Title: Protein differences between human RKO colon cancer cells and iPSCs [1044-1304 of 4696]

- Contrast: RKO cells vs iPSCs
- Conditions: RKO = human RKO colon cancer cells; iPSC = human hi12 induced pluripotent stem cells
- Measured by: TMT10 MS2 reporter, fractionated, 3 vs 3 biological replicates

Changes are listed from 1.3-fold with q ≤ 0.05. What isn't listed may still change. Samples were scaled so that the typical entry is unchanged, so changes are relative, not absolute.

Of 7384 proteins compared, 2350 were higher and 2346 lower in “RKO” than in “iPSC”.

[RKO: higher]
PEX5 (Peroxisomal targeting signal 1 receptor) [P50542]: 2.7x, 3/3 agree, q=6e-09; ATF6 (Cyclic AMP-dependent transcription factor ATF-6 alpha) [P18850]: 2.7x, 3/3 agree, q=9e-07; MRPL32 (Large ribosomal subunit protein bL32m) [Q9BYC8]: 2.7x, 3/3 agree, q=5e-08; TBC1D10B (TBC1 domain family member 10B) [Q4KMP7]: 2.7x, 3/3 agree, q=4e-09; TFRC (Transferrin receptor protein 1) [P02786]: 2.7x, 3/3 agree, q=2e-10; H1-0 (Histone H1.0) [P07305]: 2.7x, 3/3 agree, q=7e-09; PABIR1 (PPP2R1A-PPP2R2A-interacting phosphatase regulator 1) [Q96E09]: 2.7x, 3/3 agree, q=5e-07; CDCP1 (CUB domain-containing protein 1) [Q9H5V8]: 2.7x, 3/3 agree, q=9e-08; NMI (N-myc-interactor) [Q13287]: 2.7x, 3/3 agree, q=4e-09; NTMT1 (N-terminal Xaa-Pro-Lys N-methyltransferase 1) [Q9BV86]: 2.7x, 3/3 agree, q=2e-10; SHROOM1 (Protein Shroom1) [Q2M3G4]: 2.7x, 3/3 agree, q=4e-07; GLTP (Glycolipid transfer protein) [Q9NZD2]: 2.7x, 3/3 agree, q=1e-09; MGMT (Methylated-DNA--protein-cysteine methyltransferase) [P16455]: 2.7x, 3/3 agree, q=5e-07; ARRB1 (Beta-arrestin-1) [P49407]: 2.6x, 3/3 agree, q=1e-06; NUDCD1 (NudC domain-containing protein 1) [Q96RS6]: 2.6x, 3/3 agree, q=5e-10; CLCC1 (Chloride channel CLIC-like protein 1) [Q96S66]: 2.6x, 3/3 agree, q=3e-10; PCMT1 (Protein-L-isoaspartate(D-aspartate) O-methyltransferase) [P22061]: 2.6x, 3/3 agree, q=2e-09; SIRT2 (NAD-dependent protein deacetylase sirtuin-2) [Q8IXJ6]: 2.6x, 3/3 agree, q=6e-07; TBC1D10A (TBC1 domain family member 10A) [Q9BXI6]: 2.6x, 3/3 agree, q=3e-05; TMEM41A (Transmembrane protein 41A) [Q96HV5]: 2.6x, 3/3 agree, q=4e-08; PITPNA (Phosphatidylinositol transfer protein alpha isoform) [Q00169]: 2.6x, 3/3 agree, q=2e-10; ACADVL (Very long-chain specific acyl-CoA dehydrogenase, mitochondrial) [P49748]: 2.6x, 3/3 agree, q=1e-09; AXIN1 (Axin-1) [O15169]: 2.6x, 3/3 agree, q=3e-05; OLA1 (Obg-like ATPase 1) [Q9NTK5]: 2.6x, 3/3 agree, q=2e-10; DCK (Deoxycytidine kinase) [P27707]: 2.6x, 3/3 agree, q=1e-09; MECOM (Histone-lysine N-methyltransferase MECOM) [Q03112]: 2.6x, 3/3 agree, q=7e-05; DCUN1D1 (DCN1-like protein 1) [Q96GG9]: 2.6x, 3/3 agree, q=1e-09; CD47 (Leukocyte surface antigen CD47) [Q08722]: 2.6x, 3/3 agree, q=5e-09; TXNL4A (Thioredoxin-like protein 4A) [P83876]: 2.6x, 3/3 agree, q=6e-09; MMACHC (Cyanocobalamin reductase / alkylcobalamin dealkylase) [Q9Y4U1]: 2.6x, 3/3 agree, q=2e-07.
PSMD2 (26S proteasome non-ATPase regulatory subunit 2) [Q13200]: 2.6x, 3/3 agree, q=3e-10; SPG21 (Maspardin) [Q9NZD8]: 2.6x, 3/3 agree, q=7e-09; KLC2 (Kinesin light chain 2) [Q9H0B6]: 2.6x, 3/3 agree, q=2e-10; IMPA1 (Inositol monophosphatase 1) [P29218]: 2.6x, 3/3 agree, q=3e-10; NENF (Neudesin) [Q9UMX5]: 2.6x, 3/3 agree, q=3e-07; QNG1 (Queuosine 5'-phosphate N-glycosylase/hydrolase) [Q5T6V5]: 2.6x, 3/3 agree, q=2e-10; C5orf24 (UPF0461 protein C5orf24) [Q7Z6I8]: 2.6x, 3/3 agree, q=8e-07; STAT6 (Signal transducer and activator of transcription 6) [P42226]: 2.6x, 3/3 agree, q=1e-08; CYB5R3 (NADH-cytochrome b5 reductase 3) [P00387]: 2.6x, 3/3 agree, q=6e-09; TIGAR (Fructose-2,6-bisphosphatase TIGAR) [Q9NQ88]: 2.6x, 3/3 agree, q=1e-08; CCDC93 (Coiled-coil domain-containing protein 93) [Q567U6]: 2.6x, 3/3 agree, q=2e-10; SVIP (Small VCP/p97-interacting protein) [Q8NHG7]: 2.6x, 3/3 agree, q=7e-08; MMS22L (Protein MMS22-like) [Q6ZRQ5]: 2.6x, 3/3 agree, q=1e-07; TPD52L2 (Tumor protein D54) [O43399]: 2.6x, 3/3 agree, q=7e-10; MTURN (Maturin) [Q8N3F0]: 2.6x, 3/3 agree, q=7e-06; SMIM26 (Small integral membrane protein 26) [A0A096LP01]: 2.6x, 3/3 agree, q=5e-07; MAFG (Transcription factor MafG) [O15525]: 2.6x, 3/3 agree, q=1e-08; GYS1 (Glycogen [starch] synthase, muscle) [P13807]: 2.6x, 3/3 agree, q=5e-09; LARP7 (La-related protein 7) [Q4G0J3]: 2.6x, 3/3 agree, q=2e-10; HLA-E (HLA class I histocompatibility antigen, alpha chain E) [P13747]: 2.6x, 3/3 agree, q=1e-08; PRDX2 (Peroxiredoxin-2) [P32119]: 2.6x, 3/3 agree, q=2e-09; RPIA (Ribose-5-phosphate isomerase) [P49247]: 2.6x, 3/3 agree, q=9e-09; CLASRP (CLK4-associating serine/arginine rich protein) [Q8N2M8]: 2.6x, 3/3 agree, q=1e-07; CD9 (CD9 antigen) [P21926]: 2.6x, 3/3 agree, q=1e-08; MAVS (Mitochondrial antiviral-signaling protein) [Q7Z434]: 2.6x, 3/3 agree, q=2e-08; SH3BP5L (SH3 domain-binding protein 5-like) [Q7L8J4]: 2.6x, 3/3 agree, q=7e-10; CD59 (CD59 glycoprotein) [P13987]: 2.6x, 3/3 agree, q=3e-08; SRF (Serum response factor) [P11831]: 2.6x, 3/3 agree, q=0.003; ITGA2 (Integrin alpha-2) [P17301]: 2.6x, 3/3 agree, q=2e-09; METTL9 (Protein-L-histidine N-pros-methyltransferase) [Q9H1A3]: 2.6x, 3/3 agree, q=2e-07.
LETM1 (Mitochondrial proton/calcium exchanger protein) [O95202]: 2.6x, 3/3 agree, q=2e-10; DOCK7 (Dedicator of cytokinesis protein 7) [Q96N67]: 2.6x, 3/3 agree, q=2e-10; GSTK1 (Glutathione S-transferase kappa 1) [Q9Y2Q3]: 2.5x, 3/3 agree, q=3e-09; SSBP4 (Single-stranded DNA-binding protein 4) [Q9BWG4]: 2.5x, 3/3 agree, q=3e-07; SCARB1 (Scavenger receptor class B member 1) [Q8WTV0]: 2.5x, 3/3 agree, q=7e-07; NFKB2 (Nuclear factor NF-kappa-B p100 subunit) [Q00653]: 2.5x, 3/3 agree, q=2e-10; PKN3 (Serine/threonine-protein kinase N3) [Q6P5Z2]: 2.5x, 3/3 agree, q=2e-09; SPATS2 (Spermatogenesis-associated serine-rich protein 2) [Q86XZ4]: 2.5x, 3/3 agree, q=4e-07; USP15 (Ubiquitin carboxyl-terminal hydrolase 15) [Q9Y4E8]: 2.5x, 3/3 agree, q=3e-10; CCP110 (Centriolar coiled-coil protein of 110 kDa) [O43303]: 2.5x, 3/3 agree, q=3e-09; TRIM3 (Tripartite motif-containing protein 3) [O75382]: 2.5x, 3/3 agree, q=4e-07; STK10 (Serine/threonine-protein kinase 10) [O94804]: 2.5x, 3/3 agree, q=1e-09; VAV2 (Guanine nucleotide exchange factor VAV2) [P52735]: 2.5x, 3/3 agree, q=2e-10; ABR (Active breakpoint cluster region-related protein) [Q12979]: 2.5x, 3/3 agree, q=2e-10; HOOK3 (Protein Hook homolog 3) [Q86VS8]: 2.5x, 3/3 agree, q=2e-10; MTIF2 (Translation initiation factor IF-2, mitochondrial) [P46199]: 2.5x, 3/3 agree, q=2e-10; GRPEL1 (GrpE protein homolog 1, mitochondrial) [Q9HAV7]: 2.5x, 3/3 agree, q=2e-10; BCAP29 (B-cell receptor-associated protein 29) [Q9UHQ4]: 2.5x, 3/3 agree, q=3e-10; EIF4EBP1 (Eukaryotic translation initiation factor 4E-binding protein 1) [Q13541]: 2.5x, 3/3 agree, q=0.003; CLPB (Mitochondrial disaggregase) [Q9H078]: 2.5x, 3/3 agree, q=2e-10; SRFBP1 (Serum response factor-binding protein 1) [Q8NEF9]: 2.5x, 3/3 agree, q=9e-10; CRYBG3 (Very large A-kinase anchor protein) [Q68DQ2]: 2.5x, 3/3 agree, q=2e-10; RB1 (Retinoblastoma-associated protein) [P06400]: 2.5x, 3/3 agree, q=1e-09; COMMD1 (COMM domain-containing protein 1) [Q8N668]: 2.5x, 3/3 agree, q=2e-07; RAD18 (E3 ubiquitin-protein ligase RAD18) [Q9NS91]: 2.5x, 3/3 agree, q=5e-10; YBX1 (Y-box-binding protein 1) [P67809]: 2.5x, 3/3 agree, q=7e-10; GNPDA1 (Glucosamine-6-phosphate deaminase 1) [P46926]: 2.5x, 3/3 agree, q=3e-08; PSMD9 (26S proteasome non-ATPase regulatory subunit 9) [O00233]: 2.5x, 3/3 agree, q=2e-09; C2orf49 (Ashwin) [Q9BVC5]: 2.5x, 3/3 agree, q=1e-08; NDUFA8 (NADH dehydrogenase [ubiquinone] 1 alpha subcomplex subunit 8) [P51970]: 2.5x, 3/3 agree, q=3e-08.
FMNL3 (Formin-like protein 3) [Q8IVF7]: 2.5x, 3/3 agree, q=9e-10; TANC1 (Protein TANC1) [Q9C0D5]: 2.5x, 3/3 agree, q=4e-08; PARVB (Beta-parvin) [Q9HBI1]: 2.5x, 3/3 agree, q=7e-09; TXNL4B (Thioredoxin-like protein 4B) [Q9NX01]: 2.5x, 3/3 agree, q=9e-08; DNAJC30 (DnaJ homolog subfamily C member 30, mitochondrial) [Q96LL9]: 2.5x, 3/3 agree, q=7e-08; TMEM161A (Transmembrane protein 161A) [Q9NX61]: 2.5x, 3/3 agree, q=2e-06; HDAC1 (Histone deacetylase 1) [Q13547]: 2.5x, 3/3 agree, q=1e-09; AGMAT (Guanidino acid hydrolase, mitochondrial) [Q9BSE5]: 2.5x, 3/3 agree, q=2e-09; COA4 (Cytochrome c oxidase assembly factor 4 homolog, mitochondrial) [Q9NYJ1]: 2.5x, 3/3 agree, q=5e-05; NUDC (Nuclear migration protein nudC) [Q9Y266]: 2.5x, 3/3 agree, q=3e-10; VPS26A (Vacuolar protein sorting-associated protein 26A) [O75436]: 2.5x, 3/3 agree, q=1e-09; RNASEL (2-5A-dependent ribonuclease) [Q05823]: 2.5x, 3/3 agree, q=9e-09; TEDC1 (Tubulin epsilon and delta complex protein 1) [Q86SX3]: 2.5x, 3/3 agree, q=3e-05; TASOR2 (Protein TASOR 2) [Q5VWN6]: 2.5x, 3/3 agree, q=3e-10; UGT8 (2-hydroxyacylsphingosine 1-beta-galactosyltransferase) [Q16880]: 2.5x, 3/3 agree, q=1e-08; CNOT4 (CCR4-NOT transcription complex subunit 4) [O95628]: 2.5x, 3/3 agree, q=1e-09; NEMP1 (Nuclear envelope integral membrane protein 1) [O14524]: 2.5x, 3/3 agree, q=9e-09; PITPNB (Phosphatidylinositol transfer protein beta isoform) [P48739]: 2.5x, 3/3 agree, q=8e-10; CHCHD6 (MICOS complex subunit MIC25) [Q9BRQ6]: 2.5x, 3/3 agree, q=1e-05; CHDH (Choline dehydrogenase, mitochondrial) [Q8NE62]: 2.5x, 3/3 agree, q=4e-09; HAGH (Hydroxyacylglutathione hydrolase, mitochondrial) [Q16775]: 2.5x, 3/3 agree, q=2e-08; PGM2 (Phosphopentomutase) [Q96G03]: 2.5x, 3/3 agree, q=3e-10; MYO7A (Unconventional myosin-VIIa) [Q13402]: 2.5x, 3/3 agree, q=4e-06; SGPP1 (Sphingosine-1-phosphate phosphatase 1) [Q9BX95]: 2.5x, 3/3 agree, q=2e-08; FHL2 (Four and a half LIM domains protein 2) [Q14192]: 2.5x, 3/3 agree, q=3e-09; H1-2 (Histone H1.2) [P16403]: 2.5x, 3/3 agree, q=3e-08; ZFP37 (Zinc finger protein 37 homolog) [Q9Y6Q3]: 2.5x, 3/3 agree, q=4e-06; ZNF672 (Zinc finger protein 672) [Q499Z4]: 2.5x, 3/3 agree, q=9e-06; ACBD5 (Acyl-CoA-binding domain-containing protein 5) [Q5T8D3]: 2.5x, 3/3 agree, q=6e-10; MACROD1 (ADP-ribose glycohydrolase MACROD1) [Q9BQ69]: 2.5x, 3/3 agree, q=9e-07.
CFAP36 (Cilia- and flagella-associated protein 36) [Q96G28]: 2.5x, 3/3 agree, q=3e-06; MAP2K3 (Dual specificity mitogen-activated protein kinase kinase 3) [P46734]: 2.5x, 3/3 agree, q=9e-10; PRKACA (cAMP-dependent protein kinase catalytic subunit alpha) [P17612]: 2.5x, 3/3 agree, q=1e-06; RPS6KA4 (Ribosomal protein S6 kinase alpha-4) [O75676]: 2.5x, 3/3 agree, q=3e-10; RPP25 (Ribonuclease P protein subunit p25) [Q9BUL9]: 2.5x, 3/3 agree, q=5e-07; PVR (Poliovirus receptor) [P15151]: 2.5x, 3/3 agree, q=1e-08; PSME2 (Proteasome activator complex subunit 2) [Q9UL46]: 2.5x, 3/3 agree, q=3e-10; PRPS2 (Ribose-phosphate pyrophosphokinase 2) [P11908]: 2.5x, 3/3 agree, q=7e-10; CST3 (Cystatin-C) [P01034]: 2.5x, 3/3 agree, q=1e-05; TMF1 (TATA element modulatory factor) [P82094]: 2.5x, 3/3 agree, q=3e-10.

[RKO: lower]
CABLES1 (CDK5 and ABL1 enzyme substrate 1) [Q8TDN4]: 3.8x, 3/3 agree, q=1e-05; GRIP1 (Glutamate receptor-interacting protein 1) [Q9Y3R0]: 3.8x, 3/3 agree, q=1e-08; PELI1 (E3 ubiquitin-protein ligase pellino homolog 1) [Q96FA3]: 3.8x, 3/3 agree, q=2e-06; MLF1 (Myeloid leukemia factor 1) [P58340]: 3.8x, 3/3 agree, q=8e-08; CPVL (Probable serine carboxypeptidase CPVL) [Q9H3G5]: 3.8x, 3/3 agree, q=1e-08; STXBP6 (Syntaxin-binding protein 6) [Q8NFX7]: 3.8x, 3/3 agree, q=3e-09; NOS1AP (Carboxyl-terminal PDZ ligand of neuronal nitric oxide synthase protein) [O75052]: 3.8x, 3/3 agree, q=2e-09; FTL (Ferritin light chain) [P02792]: 3.8x, 3/3 agree, q=3e-09; CCDC117 (Coiled-coil domain-containing protein 117) [Q8IWD4]: 3.7x, 3/3 agree, q=2e-09; MMP2 (72 kDa type IV collagenase) [P08253]: 3.7x, 3/3 agree, q=1e-06; PHLPP1 (PH domain leucine-rich repeat-containing protein phosphatase 1) [O60346]: 3.7x, 3/3 agree, q=3e-08; AACS (Acetoacetyl-CoA synthetase) [Q86V21]: 3.7x, 3/3 agree, q=4e-10; EPHX2 (Bifunctional epoxide hydrolase 2) [P34913]: 3.7x, 3/3 agree, q=7e-08; TM7SF2 (Delta(14)-sterol reductase TM7SF2) [O76062]: 3.7x, 3/3 agree, q=8e-08; HOOK2 (Protein Hook homolog 2) [Q96ED9]: 3.7x, 3/3 agree, q=6e-11; DENND5B (DENN domain-containing protein 5B) [Q6ZUT9]: 3.7x, 3/3 agree, q=9e-08; ACOT11 (Acyl-coenzyme A thioesterase 11) [Q8WXI4]: 3.7x, 3/3 agree, q=5e-08; VIPAS39 (Spermatogenesis-defective protein 39 homolog) [Q9H9C1]: 3.7x, 3/3 agree, q=6e-08.
HIBCH (3-hydroxyisobutyryl-CoA hydrolase, mitochondrial) [Q6NVY1]: 3.7x, 3/3 agree, q=1e-10; PIP4K2A (Phosphatidylinositol 5-phosphate 4-kinase type-2 alpha) [P48426]: 3.7x, 3/3 agree, q=2e-09; SETDB1 (Histone-lysine N-methyltransferase SETDB1) [Q15047]: 3.7x, 3/3 agree, q=3e-11; JADE1 (Protein Jade-1) [Q6IE81]: 3.7x, 3/3 agree, q=3e-08; MYL9 (Myosin regulatory light polypeptide 9) [P24844]: 3.7x, 3/3 agree, q=1e-09; EEF1A2 (Elongation factor 1-alpha 2) [Q05639]: 3.7x, 3/3 agree, q=5e-08; DHCR24 (Delta(24)-sterol reductase) [Q15392]: 3.7x, 3/3 agree, q=3e-10; NOL4L/NOL4 (Nucleolar protein 4-like) [Q96MY1]: 3.6x, 3/3 agree, q=5e-07; INTS11 (Integrator complex subunit 11) [Q5TA45]: 3.6x, 3/3 agree, q=5e-10; PYM1 (Partner of Y14 and mago) [Q9BRP8]: 3.6x, 3/3 agree, q=7e-10; ACAT2 (Acetyl-CoA acetyltransferase, cytosolic) [Q9BWD1]: 3.6x, 3/3 agree, q=8e-10; TNS3 (Tensin-3) [Q68CZ2]: 3.6x, 3/3 agree, q=7e-09; KIF1A (Kinesin-like protein KIF1A) [Q12756]: 3.6x, 3/3 agree, q=3e-11; FTH1 (Ferritin heavy chain) [P02794]: 3.6x, 3/3 agree, q=9e-09; SNTB1 (Beta-1-syntrophin) [Q13884]: 3.6x, 3/3 agree, q=4e-09; CNPY4 (Protein canopy homolog 4) [Q8N129]: 3.6x, 3/3 agree, q=1e-07; ATF7IP (Activating transcription factor 7-interacting protein 1) [Q6VMQ6]: 3.6x, 3/3 agree, q=3e-11; HSPG2 (Basement membrane-specific heparan sulfate proteoglycan core protein) [P98160]: 3.6x, 3/3 agree, q=7e-10.
FIRRM (FIGNL1-interacting regulator of recombination and mitosis) [Q9NSG2]: 3.6x, 3/3 agree, q=4e-07; ADD1 (Alpha-adducin) [P35611]: 3.6x, 3/3 agree, q=1e-10; STMN2 (Stathmin-2) [Q93045]: 3.6x, 3/3 agree, q=3e-08; DHRS1 (Dehydrogenase/reductase SDR family member 1) [Q96LJ7]: 3.6x, 3/3 agree, q=1e-06; PDIA5 (Protein disulfide-isomerase A5) [Q14554]: 3.6x, 3/3 agree, q=1e-09; DYSF (Dysferlin) [O75923]: 3.5x, 3/3 agree, q=1e-07; RASA4/RASA4B (Ras GTPase-activating protein 4) [O43374]: 3.5x, 3/3 agree, q=0.0001; ARID3A (AT-rich interactive domain-containing protein 3A) [Q99856]: 3.5x, 3/3 agree, q=5e-10; TUBB3 (Tubulin beta-3 chain) [Q13509]: 3.5x, 3/3 agree, q=8e-11; RASGRP2 (RAS guanyl-releasing protein 2) [Q7LDG7]: 3.5x, 3/3 agree, q=8e-09; PPL (Periplakin) [O60437]: 3.5x, 3/3 agree, q=3e-09; AFDN (Afadin) [P55196]: 3.5x, 3/3 agree, q=3e-11; FAM83D (Protein FAM83D) [Q9H4H8]: 3.5x, 3/3 agree, q=9e-09; LNX2 (Ligand of Numb protein X 2) [Q8N448]: 3.5x, 3/3 agree, q=8e-07; EEF1AKMT2 (EEF1A lysine methyltransferase 2) [Q5JPI9]: 3.5x, 3/3 agree, q=1e-07; ROBO1 (Roundabout homolog 1) [Q9Y6N7]: 3.5x, 3/3 agree, q=2e-10; IGF1R (Insulin-like growth factor 1 receptor) [P08069]: 3.5x, 3/3 agree, q=7e-10; PJA1 (E3 ubiquitin-protein ligase Praja-1) [Q8NG27]: 3.5x, 3/3 agree, q=3e-07.
NAV1 (Neuron navigator 1) [Q8NEY1]: 3.5x, 3/3 agree, q=4e-11; EXTL3 (Exostosin-like 3) [O43909]: 3.5x, 3/3 agree, q=2e-09; AUTS2 (Autism susceptibility gene 2 protein) [Q8WXX7]: 3.5x, 3/3 agree, q=2e-09; CCDC61 (Centrosomal protein CCDC61) [Q9Y6R9]: 3.5x, 3/3 agree, q=5e-07; MAZ (Myc-associated zinc finger protein) [P56270]: 3.4x, 3/3 agree, q=7e-09; POU2F1 (POU domain, class 2, transcription factor 1) [P14859]: 3.4x, 3/3 agree, q=4e-09; SARS2 (Serine--tRNA ligase, mitochondrial) [Q9NP81]: 3.4x, 3/3 agree, q=7e-11; NAV2 (Neuron navigator 2) [Q8IVL1]: 3.4x, 3/3 agree, q=6e-10; OLFML3 (Olfactomedin-like protein 3) [Q9NRN5]: 3.4x, 3/3 agree, q=2e-07; ARL14EP (ARL14 effector protein) [Q8N8R7]: 3.4x, 3/3 agree, q=2e-10; MTX2 (Metaxin-2) [O75431]: 3.4x, 3/3 agree, q=1e-07; CBFA2T2 (Protein CBFA2T2) [O43439]: 3.4x, 3/3 agree, q=6e-08; TDRKH (Tudor and KH domain-containing protein) [Q9Y2W6]: 3.4x, 3/3 agree, q=1e-09; HDAC4 (Histone deacetylase 4) [P56524]: 3.4x, 3/3 agree, q=5e-08; MME (Neprilysin) [P08473]: 3.4x, 3/3 agree, q=8e-08; PPP1R13L (RelA-associated inhibitor) [Q8WUF5]: 3.4x, 3/3 agree, q=4e-09; LSM14B (Protein LSM14 homolog B) [Q9BX40]: 3.4x, 3/3 agree, q=3e-09; PTBP2 (Polypyrimidine tract-binding protein 2) [Q9UKA9]: 3.4x, 3/3 agree, q=4e-10.
ST14 (Suppressor of tumorigenicity 14 protein) [Q9Y5Y6]: 3.4x, 3/3 agree, q=1e-06; CCDC138 (Coiled-coil domain-containing protein 138) [Q96M89]: 3.4x, 3/3 agree, q=2e-09; KMT2C (Histone-lysine N-methyltransferase 2C) [Q8NEZ4]: 3.4x, 3/3 agree, q=8e-07; DNAJB11 (DnaJ homolog subfamily B member 11) [Q9UBS4]: 3.4x, 3/3 agree, q=1e-09; PLEKHA7 (Pleckstrin homology domain-containing family A member 7) [Q6IQ23]: 3.4x, 3/3 agree, q=5e-07; SYTL2 (Synaptotagmin-like protein 2) [Q9HCH5]: 3.4x, 3/3 agree, q=4e-06; GALNT3 (Polypeptide N-acetylgalactosaminyltransferase 3) [Q14435]: 3.4x, 3/3 agree, q=4e-08; TLE1 (Transducin-like enhancer protein 1) [Q04724]: 3.3x, 3/3 agree, q=1e-09; EMC10 (ER membrane protein complex subunit 10) [Q5UCC4]: 3.3x, 3/3 agree, q=4e-08; PALM3 (Paralemmin-3) [A6NDB9]: 3.3x, 3/3 agree, q=3e-10; TJP2 (Tight junction protein 2) [Q9UDY2]: 3.3x, 3/3 agree, q=5e-11; HDAC3 (Histone deacetylase 3) [O15379]: 3.3x, 2/2 agree, q=0.003; VIL1 (Villin-1) [P09327]: 3.3x, 3/3 agree, q=1e-08; ZNF462 (Zinc finger protein 462) [Q96JM2]: 3.3x, 3/3 agree, q=5e-11; MTARC1 (Mitochondrial amidoxime-reducing component 1) [Q5VT66]: 3.3x, 3/3 agree, q=1e-05; AFAP1L2 (Actin filament-associated protein 1-like 2) [Q8N4X5]: 3.3x, 3/3 agree, q=2e-06; RDH11 (Retinol dehydrogenase 11) [Q8TC12]: 3.3x, 3/3 agree, q=3e-10; IDI1 (Isopentenyl-diphosphate Delta-isomerase 1) [Q13907]: 3.3x, 3/3 agree, q=2e-10.
HERC5 (E3 ISG15--protein ligase HERC5) [Q9UII4]: 3.3x, 3/3 agree, q=2e-05; HDAC6 (Protein deacetylase HDAC6) [Q9UBN7]: 3.3x, 3/3 agree, q=4e-07; SERPINH1 (Serpin H1) [P50454]: 3.3x, 3/3 agree, q=5e-11; MB21D2 (Nucleotidyltransferase MB21D2) [Q8IYB1]: 3.3x, 3/3 agree, q=6e-08; MXRA5 (Matrix-remodeling-associated protein 5) [Q9NR99]: 3.3x, 3/3 agree, q=0.0002; PIN4 (Peptidyl-prolyl cis-trans isomerase NIMA-interacting 4) [Q9Y237]: 3.3x, 3/3 agree, q=8e-08; SLC43A2 (Large neutral amino acids transporter small subunit 4) [Q8N370]: 3.3x, 3/3 agree, q=1e-08; ITM2C (Integral membrane protein 2C) [Q9NQX7]: 3.3x, 3/3 agree, q=7e-09; COBL (Protein cordon-bleu) [O75128]: 3.3x, 3/3 agree, q=6e-10; MRTFA (Myocardin-related transcription factor A) [Q969V6]: 3.3x, 3/3 agree, q=3e-07; DHCR7 (7-dehydrocholesterol reductase) [Q9UBM7]: 3.2x, 3/3 agree, q=4e-10; NOP10 (H/ACA ribonucleoprotein complex subunit 3) [Q9NPE3]: 3.2x, 3/3 agree, q=1e-07; PKD2 (Polycystin-2) [Q13563]: 3.2x, 3/3 agree, q=1e-07; MIS18BP1 (Mis18-binding protein 1) [Q6P0N0]: 3.2x, 3/3 agree, q=1e-10; TFE3 (Transcription factor E3) [P19532]: 3.2x, 3/3 agree, q=7e-09; NRP2 (Neuropilin-2) [O60462]: 3.2x, 3/3 agree, q=6e-05; STMN1 (Stathmin) [P16949]: 3.2x, 3/3 agree, q=2e-10; MAOA (Amine oxidase [flavin-containing] A) [P21397]: 3.2x, 3/3 agree, q=2e-06.
MAGED2 (Melanoma-associated antigen D2) [Q9UNF1]: 3.2x, 3/3 agree, q=9e-11; H3-3A (Histone H3.3) [P84243]: 3.2x, 3/3 agree, q=1e-08; ANTXR1 (Anthrax toxin receptor 1) [Q9H6X2]: 3.2x, 3/3 agree, q=1e-06; PC (Pyruvate carboxylase, mitochondrial) [P11498]: 3.2x, 3/3 agree, q=1e-09; VPS13D (Intermembrane lipid transfer protein VPS13D) [Q5THJ4]: 3.2x, 3/3 agree, q=5e-06; GALNT2 (Polypeptide N-acetylgalactosaminyltransferase 2) [Q10471]: 3.2x, 3/3 agree, q=9e-11; BICRA (BRD4-interacting chromatin-remodeling complex-associated protein) [Q9NZM4]: 3.2x, 3/3 agree, q=5e-07; PFN2 (Profilin) [C9J0J7]: 3.2x, 3/3 agree, q=5e-10; PHLDB1 (Pleckstrin homology-like domain family B member 1) [Q86UU1]: 3.2x, 3/3 agree, q=1e-10; MAPRE3 (Microtubule-associated protein RP/EB family member 3) [Q9UPY8]: 3.2x, 3/3 agree, q=7e-06; DSG2 (Desmoglein-2) [Q14126]: 3.2x, 3/3 agree, q=6e-11; PTPRS (Receptor-type tyrosine-protein phosphatase S) [Q13332]: 3.2x, 3/3 agree, q=7e-08; PDGFRB (Platelet-derived growth factor receptor beta) [P09619]: 3.2x, 3/3 agree, q=0.0001; MYLK (Myosin light chain kinase, smooth muscle) [Q15746]: 3.2x, 3/3 agree, q=3e-08; PCCB (Propionyl-CoA carboxylase beta chain, mitochondrial) [P05166]: 3.2x, 3/3 agree, q=1e-09; TAGLN (Transgelin) [Q01995]: 3.2x, 3/3 agree, q=5e-11; NSD1 (Histone-lysine N-methyltransferase, H3 lysine-36 specific) [Q96L73]: 3.2x, 3/3 agree, q=3e-10; DPEP1 (Dipeptidase 1) [P16444]: 3.2x, 3/3 agree, q=0.004.
SMARCAD1 (SWI/SNF-related matrix-associated actin-dependent regulator of chromatin subfamily A containing DEAD/H box 1) [Q9H4L7]: 3.2x, 3/3 agree, q=1e-10; HOMER1 (Homer protein homolog 1) [Q86YM7]: 3.2x, 3/3 agree, q=4e-08; DPH6 (Diphthine--ammonia ligase) [Q7L8W6]: 3.1x, 3/3 agree, q=3e-08; PGM2L1 (Glucose 1,6-bisphosphate synthase) [Q6PCE3]: 3.1x, 3/3 agree, q=3e-10; SLC43A1 (Large neutral amino acids transporter small subunit 3) [O75387]: 3.1x, 3/3 agree, q=2e-05.